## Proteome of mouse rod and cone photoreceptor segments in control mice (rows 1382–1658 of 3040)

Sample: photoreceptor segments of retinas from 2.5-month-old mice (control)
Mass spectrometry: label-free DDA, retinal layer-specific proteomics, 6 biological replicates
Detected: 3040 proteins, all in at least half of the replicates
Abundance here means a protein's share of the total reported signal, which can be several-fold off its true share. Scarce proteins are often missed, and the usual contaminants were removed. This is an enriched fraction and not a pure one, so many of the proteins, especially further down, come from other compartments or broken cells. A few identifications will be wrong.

1382. Bzw1 [Q9CQC6]	37 ppm
1383. Top1 [Q04750]	37 ppm
1384. Arhgdia [Q99PT1]	37 ppm
1385. Kif3a [P28741]	36 ppm
1386. Sgip1 [Q8VD37]	36 ppm
1387. Ppp2r2a [Q6P1F6]	36 ppm
1388. Drg1 [P32233]	36 ppm
1389. Dhx30 [Q99PU8]	36 ppm
1390. Atp6v0a1 [Q9Z1G4]	36 ppm
1391. Prkca [P20444]	36 ppm
1392. Clasp2 [Q8BRT1]	36 ppm
1393. Tmed4 [Q8R1V4]	36 ppm
1394. Sec13 [Q9D1M0]	36 ppm
1395. Bag1 [Q60739]	36 ppm
1396. Lrpap1 [P55302]	36 ppm
1397. Adrm1 [Q9JKV1]	36 ppm
1398. Ctsb [P10605]	36 ppm
1399. Pard6b [Q9JK83]	36 ppm
1400. Cnpy3 [Q9DAU1]	36 ppm
1401. Sepsecs [Q6P6M7]	36 ppm
1402. Rrp9 [Q91WM3]	35 ppm
1403. Cog7 [Q3UM29]	35 ppm
1404. Cdh2 [P15116]	35 ppm
1405. Pea15 [Q62048]	35 ppm
1406. Cep120 [Q7TSG1]	35 ppm
1407. Acbd3 [Q8BMP6]	35 ppm
1408. Arb2a [Q3TNH5]	35 ppm
1409. Krt19 [P19001]	35 ppm
1410. Tra2b [P62996]	35 ppm
1411. Cnpy2 [Q9QXT0]	35 ppm
1412. Gdpd1 [Q9CRY7]	35 ppm
1413. Snw1 [Q9CSN1]	35 ppm
1414. Uqcr10 [Q8R1I1]	35 ppm
1415. Pfkm [P47857]	35 ppm
1416. Syne2 [Q6ZWQ0]	35 ppm
1417. Faf2 [Q3TDN2]	35 ppm
1418. Pafah1b3 [Q61205]	35 ppm
1419. Cltrn [Q9ESG4]	34 ppm
1420. Wdr35 [Q8BND3]	34 ppm
1421. Grpel1 [Q99LP6]	34 ppm
1422. Snrpd3 [P62320]	34 ppm
1423. Pepd [Q11136]	34 ppm
1424. Cc2d2a [Q8CFW7]	34 ppm
1425. Cops7a [Q9CZ04]	34 ppm
1426. Ufl1 [Q8CCJ3]	34 ppm
1427. Amer2 [Q8CCJ4]	34 ppm
1428. Coa7 [Q921H9]	34 ppm
1429. D2hgdh [Q8CIM3]	34 ppm
1430. Hmgb3 [O54879]	34 ppm
1431. Gsta4 [P24472]	34 ppm
1432. Ubtf [P25976]	33 ppm
1433. Pde8a [O88502]	33 ppm
1434. Scly [Q9JLI6]	33 ppm
1435. Ssr1 [Q9CY50]	33 ppm
1436. Nampt [Q99KQ4]	33 ppm
1437. Fkbp8 [O35465]	33 ppm
1438. Cryab [P23927]	33 ppm
1439. Adss1 [P28650]	33 ppm
1440. Celf2 [Q9Z0H4]	33 ppm
1441. Cep250 [Q60952]	33 ppm
1442. Exog [Q8C163]	33 ppm
1443. Arf5 [P84084]	33 ppm
1444. Hcfc1 [Q61191]	33 ppm
1445. Tpd52 [Q62393]	33 ppm
1446. Wdr37 [Q8CBE3]	32 ppm
1447. Pmm2 [Q9Z2M7]	32 ppm
1448. Mapda [Q80SY6]	32 ppm
1449. Glg1 [Q61543]	32 ppm
1450. Luc7l [Q9CYI4]	32 ppm
1451. Ndufa5 [Q9CPP6]	32 ppm
1452. Tiprl [Q8BH58]	32 ppm
1453. Ftl1 [P29391]	32 ppm
1454. Actbl2 [Q8BFZ3]	32 ppm
1455. Ctnnb1 [Q02248]	32 ppm
1456. Wdr77 [Q99J09]	32 ppm
1457. Gnaq [P21279]	32 ppm
1458. Naa25 [Q8BWZ3]	32 ppm
1459. Kras [P32883]	32 ppm
1460. Lypla2 [Q9WTL7]	32 ppm
1461. Hirip3 [Q8BLH7]	31 ppm
1462. Arf1 [P84078]	31 ppm
1463. Rbm12b1 [Q80YR9]	31 ppm
1464. Acbd5 [Q5XG73]	31 ppm
1465. Wdr54 [Q9R0D8]	31 ppm
1466. Crnkl1 [P63154]	31 ppm
1467. Lrit2 [Q6PFC5]	31 ppm
1468. Srsf4 [Q8VE97]	31 ppm
1469. Cfdp1 [O88271]	31 ppm
1470. Poc1a [Q8JZX3]	31 ppm
1471. Tars3 [Q8BLY2]	31 ppm
1472. Vat1l [Q80TB8]	31 ppm
1473. Ppp1cc [P63087]	31 ppm
1474. Rpl36 [P47964]	31 ppm
1475. Rab3ip [Q68EF0]	31 ppm
1476. Vcl [Q64727]	31 ppm
1477. Rrp1b [Q91YK2]	31 ppm
1478. Gnl2 [Q99LH1]	31 ppm
1479. Nr2c2 [P49117]	31 ppm
1480. Ttc21b [Q0HA38]	31 ppm
1481. Lmna [P48678]	31 ppm
1482. Fen1 [P39749]	31 ppm
1483. Upf2 [A2AT37]	31 ppm
1484. Pfdn2 [O70591]	30 ppm
1485. Dhrs7b [Q99J47]	30 ppm
1486. Mpi [Q924M7]	30 ppm
1487. Arl6ip5 [Q8R5J9]	30 ppm
1488. Appl1 [Q8K3H0]	30 ppm
1489. Txn2 [P97493]	30 ppm
1490. Washc2 [Q6PGL7]	30 ppm
1491. Acp1 [Q9D358]	30 ppm
1492. Gpx1 [P11352]	30 ppm
1493. Mfn2 [Q80U63]	30 ppm
1494. Mat2b [Q99LB6]	30 ppm
1495. Eif4g1 [Q6NZJ6]	30 ppm
1496. Eif3m [Q99JX4]	30 ppm
1497. Gtf3c5 [Q8R2T8]	30 ppm
1498. Csrp1 [P97315]	30 ppm
1499. Rheb [Q921J2]	30 ppm
1500. Gclc [P97494]	29 ppm
1501. Rbbp4 [Q60972]	29 ppm
1502. Hsph1 [Q61699]	29 ppm
1503. Akap9 [Q70FJ1]	29 ppm
1504. Rasgrf2 [P70392]	29 ppm
1505. Galk2 [Q68FH4]	29 ppm
1506. Fkbp2 [P45878]	29 ppm
1507. Hmgn1 [P18608]	29 ppm
1508. Myg1 [Q9JK81]	29 ppm
1509. Apmap [Q9D7N9]	29 ppm
1510. Pcnp [Q6P8I4]	29 ppm
1511. Tmem11 [Q8BK08]	29 ppm
1512. Ccar1 [Q8CH18]	29 ppm
1513. Cetn3 [O35648]	29 ppm
1514. Sarnp [Q9D1J3]	28 ppm
1515. Igbp1 [Q61249]	28 ppm
1516. Chordc1 [Q9D1P4]	28 ppm
1517. Tom1l2 [Q5SRX1]	28 ppm
1518. Fmr1 [P35922]	28 ppm
1519. Tmed9 [Q99KF1]	28 ppm
1520. Prxl2b [Q9DB60]	28 ppm
1521. Kpna3 [O35344]	28 ppm
1522. Mthfd1l [Q3V3R1]	28 ppm
1523. Atp6v1f [Q9D1K2]	28 ppm
1524. Ttll12 [Q3UDE2]	28 ppm
1525. Trappc4 [Q9ES56]	28 ppm
1526. Gde1 [Q9JL56]	28 ppm
1527. Cfap36 [Q8C6E0]	28 ppm
1528. Cul2 [Q9D4H8]	28 ppm
1529. Stam [P70297]	27 ppm
1530. Jup [Q02257]	27 ppm
1531. Ssr4 [Q62186]	27 ppm
1532. Drg2 [Q9QXB9]	27 ppm
1533. Arf4 [P61750]	27 ppm
1534. Snrpd1 [P62315]	27 ppm
1535. Nrdc [Q8BHG1]	27 ppm
1536. Ahctf1 [Q8CJF7]	27 ppm
1537. Rrp8 [Q9DB85]	27 ppm
1538. Wdr48 [Q8BH57]	27 ppm
1539. Dnaja4 [Q9JMC3]	27 ppm
1540. Myof [Q69ZN7]	27 ppm
1541. Spryd4 [Q91WK1]	27 ppm
1542. Ykt6 [Q9CQW1]	27 ppm
1543. Uck1 [P52623]	27 ppm
1544. Llgl2 [Q3TJ91]	27 ppm
1545. Map6 [Q7TSJ2]	27 ppm
1546. Puf60 [Q3UEB3]	27 ppm
1547. Csnk1a1 [Q8BK63]	27 ppm
1548. Hmgn2 [P09602]	27 ppm
1549. Dynlt1 [P51807]	27 ppm
1550. Pak1ip1 [Q9DCE5]	27 ppm
1551. Fam50a [Q9WV03]	27 ppm
1552. Pde12 [Q3TIU4]	27 ppm
1553. Atp5if1 [O35143]	26 ppm
1554. Bcap31 [Q61335]	26 ppm
1555. Hook1 [Q8BIL5]	26 ppm
1556. Fabp5 [Q05816]	26 ppm
1557. Snrnp40 [Q6PE01]	26 ppm
1558. Nop58 [Q6DFW4]	26 ppm
1559. Crb1 [Q8VHS2]	26 ppm
1560. Strn4 [P58404]	26 ppm
1561. Alkbh5 [Q3TSG4]	26 ppm
1562. Sec61a1 [P61620]	26 ppm
1563. Luc7l2 [Q7TNC4]	26 ppm
1564. Rtf1 [A2AQ19]	26 ppm
1565. Smpd2 [O70572]	26 ppm
1566. Coro1b [Q9WUM3]	26 ppm
1567. Sorbs2 [Q3UTJ2]	26 ppm
1568. Cbx1 [P83917]	26 ppm
1569. Plekhf2 [Q91WB4]	26 ppm
1570. Ift122 [Q6NWV3]	26 ppm
1571. Plcd3 [Q8K2J0]	26 ppm
1572. Usp47 [Q8BY87]	26 ppm
1573. Hnrnpll [Q921F4]	26 ppm
1574. Rbm34 [Q8C5L7]	26 ppm
1575. Scamp1 [Q8K021]	26 ppm
1576. Safb [D3YXK2]	26 ppm
1577. Cd47 [Q61735]	26 ppm
1578. Nfs1 [Q9Z1J3]	26 ppm
1579. B9d2 [Q3UK10]	26 ppm
1580. Wdr82 [Q8BFQ4]	26 ppm
1581. Spice1 [Q8C804]	26 ppm
1582. Surf6 [P70279]	26 ppm
1583. Agpat5 [Q9D1E8]	26 ppm
1584. Fkbp1a [P26883]	25 ppm
1585. Eif3k [Q9DBZ5]	25 ppm
1586. Nudt9 [Q8BVU5]	25 ppm
1587. Wasf3 [Q8VHI6]	25 ppm
1588. Mtatp8 [P03930]	25 ppm
1589. Pter [Q60866]	25 ppm
1590. Cnbp [P53996]	25 ppm
1591. Ythdc1 [E9Q5K9]	25 ppm
1592. Mmut [P16332]	25 ppm
1593. Atpaf1 [Q811I0]	25 ppm
1594. Tpmt [O55060]	25 ppm
1595. Plekha2 [Q9ERS5]	25 ppm
1596. Pdxdc1 [Q99K01]	25 ppm
1597. Smchd1 [Q6P5D8]	25 ppm
1598. Micu3 [Q9CTY5]	25 ppm
1599. Lyar [Q08288]	25 ppm
1600. Gpd1l [Q3ULJ0]	25 ppm
1601. Mtfp1 [Q9CRB8]	25 ppm
1602. Srsf10 [Q9R0U0]	25 ppm
1603. Eif2b2 [Q99LD9]	24 ppm
1604. Abce1 [P61222]	24 ppm
1605. Ptrh2 [Q8R2Y8]	24 ppm
1606. Mta2 [Q9R190]	24 ppm
1607. Pds5b [Q4VA53]	24 ppm
1608. Snrpd2 [P62317]	24 ppm
1609. Thrap3 [Q569Z6]	24 ppm
1610. Eci2 [Q9WUR2]	24 ppm
1611. Luc7l3 [Q5SUF2]	24 ppm
1612. Ric8b [Q80XE1]	24 ppm
1613. Sacm1l [Q9EP69]	24 ppm
1614. Tusc3 [Q8BTV1]	24 ppm
1615. Lsm12 [Q9D0R8]	24 ppm
1616. Mpp2 [Q9WV34]	24 ppm
1617. Osbp2 [Q5QNQ6]	24 ppm
1618. Samhd1 [Q60710]	24 ppm
1619. Cul4a [Q3TCH7]	24 ppm
1620. Rab31 [Q921E2]	24 ppm
1621. Mtch1 [Q791T5]	23 ppm
1622. Ctif [Q6PEE2]	23 ppm
1623. Sms [P97355]	23 ppm
1624. Pdia5 [Q921X9]	23 ppm
1625. Pmpcb [Q9CXT8]	23 ppm
1626. Hba [P01942]	23 ppm
1627. Tlcd3b [Q7TNV1]	23 ppm
1628. Ghitm [Q91VC9]	23 ppm
1629. Trim25 [Q61510]	23 ppm
1630. Fbl [P35550]	23 ppm
1631. Elovl4 [Q9EQC4]	23 ppm
1632. Champ1 [Q8K327]	23 ppm
1633. Ptgr3 [Q8BGC4]	23 ppm
1634. Ift172 [Q6VH22]	23 ppm
1635. Mtrex [Q9CZU3]	23 ppm
1636. Polr2b [Q8CFI7]	23 ppm
1637. Sf3b6 [P59708]	23 ppm
1638. Atp5pf [P97450]	23 ppm
1639. Clip1 [Q922J3]	23 ppm
1640. Supv3l1 [Q80YD1]	23 ppm
1641. Gtf3c1 [Q8K284]	23 ppm
1642. Crmp1 [P97427]	23 ppm
1643. Gtf2f2 [Q8R0A0]	23 ppm
1644. Lpcat2 [Q8BYI6]	23 ppm
1645. Coro1c [Q9WUM4]	23 ppm
1646. Dmxl2 [Q8BPN8]	23 ppm
1647. Sh2b1 [Q91ZM2]	23 ppm
1648. Plekhb1 [Q9QYE9]	23 ppm
1649. Htatsf1 [Q8BGC0]	23 ppm
1650. Macrod1 [Q922B1]	23 ppm
1651. Naa10 [Q9QY36]	23 ppm
1652. Tdrkh [Q80VL1]	23 ppm
1653. Rpap3 [Q9D706]	23 ppm
1654. Aldh5a1 [Q8BWF0]	22 ppm
1655. Ivd [Q9JHI5]	22 ppm
1656. Cdr2 [P97817]	22 ppm
1657. Lars2 [Q8VDC0]	22 ppm
1658. Rab39b [Q8BHC1]	22 ppm